# Daphnia magna APZ42_015898 Serine hydrolase

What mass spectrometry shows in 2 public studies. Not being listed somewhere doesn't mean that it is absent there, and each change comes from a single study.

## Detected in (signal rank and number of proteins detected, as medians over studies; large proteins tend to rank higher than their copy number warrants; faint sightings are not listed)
- gut | rank 1100 of 5000 (1 study)
- whole body | rank 1900 of 4400 (1 study)
- whole organism | rank 1500 of 2300 (1 study)